Homo sapiens PCDHGA12 (Protocadherin gamma-A12)

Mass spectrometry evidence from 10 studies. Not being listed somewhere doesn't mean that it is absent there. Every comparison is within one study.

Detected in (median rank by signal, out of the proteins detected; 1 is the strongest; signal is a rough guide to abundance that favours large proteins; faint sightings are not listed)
* dermal fibroblasts: no. 2600 of 6700 (2 studies, 2100 to 3000)
* melanoma cells: no. 3800 of 7400 (1 study)
* colorectal tumor: no. 5900 of 10000 (1 study)

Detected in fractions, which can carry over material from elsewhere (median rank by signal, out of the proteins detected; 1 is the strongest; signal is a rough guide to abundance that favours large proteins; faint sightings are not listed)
* pancreatic stellate cells, cell surface: no. 280 of 1800 (1 study)

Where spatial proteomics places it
* plasma membrane: SGBS preadipocytes

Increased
* CHIR99021 vs untreated [concentrated conditioned medium of human bone marrow-derived multipotent stromal cells cultured in serum-free medium]: 1.7× (n=4)
* replicative senescent vs proliferative, both ATP-supplemented [NP-40-insoluble fraction of human IMR90 lung fibroblasts]: 1.8× (n=4)
* replicative senescent vs proliferative [total lysate of human IMR90 lung fibroblasts]: 1.5× (n=4)
* replicative senescence vs proliferative [human IMR90 lung fibroblasts]: 1.8× (n=4)
* replicative senescence vs proliferative, both treated with 8 uM Bortezomib for 4 h [human IMR90 lung fibroblasts]: 1.5× (n=4)

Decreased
* crenolanib vs PDGFB [conditioned medium of human pancreatic stellate cells]: 2.3× (n=3)

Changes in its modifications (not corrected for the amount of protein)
* S784 phosphorylation (O60330): 10% serum (10 min) vs untreated [human ML-1 cells]: 4.3× lower (n=4)